== Acylcarnitines in liver of overnight-fasted wild-type (insulin receptor floxed) mice ==

Control mice carrying a floxed insulin receptor gene without Cre were fasted for 18 hours overnight and killed without a glucose load, and their livers were snap-frozen. A targeted LC-MS/MS panel measured free carnitine and its acyl esters. Acylcarnitines carry fatty acyl and other acyl groups across the mitochondrial membranes for oxidation, so their pattern reflects fatty acid and branched-chain amino acid breakdown.

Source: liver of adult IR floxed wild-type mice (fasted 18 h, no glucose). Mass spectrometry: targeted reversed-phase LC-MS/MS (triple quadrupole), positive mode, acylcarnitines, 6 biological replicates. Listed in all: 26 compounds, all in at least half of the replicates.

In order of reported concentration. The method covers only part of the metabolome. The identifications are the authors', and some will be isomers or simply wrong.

- Carnitine
- CAR 2:0
- CAR 3:0
- CAR 16:0
- CAR 18:1
- CAR 18:2
- CAR 16:1
- CAR 14:0
- CAR 14:1
- Isovalerylcarnitine
- CAR 4:0
- CAR 18:2;OH
- CAR 16:0;OH
- CAR 10:0
- CAR 12:0
- CAR 20:4
- CAR 20:2
- CAR 14:2
- CAR 6:0
- CAR 8:0
- CAR 12:1
- CAR 14:0;OH
- CAR 10:1
- CAR 12:0;OH
- CAR 20:3
- CAR 8:1

Free carnitine and acetylcarnitine (CAR 2:0) make up nearly all of the measured pool. Propionylcarnitine ranks next, and the long-chain species (palmitoyl, oleoyl and linoleoyl carnitine) lead the rest. This fits active fatty acid oxidation in the fasted liver.